**pnn (Pinin) in Danio rerio**

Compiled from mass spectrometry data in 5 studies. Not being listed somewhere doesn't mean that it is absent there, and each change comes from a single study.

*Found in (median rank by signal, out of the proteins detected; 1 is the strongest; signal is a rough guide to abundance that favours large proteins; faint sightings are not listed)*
- PAC2 cells — #2200 of 6400 (1 study)
- liver — #2200 of 5200 (1 study)
- atrium — #2600 of 5300 (1 study)
- ventricle — #2700 of 5000 (1 study)
- larval trunk — #3300 of 5700 (1 study)
- sperm — #3200 of 4700 (1 study)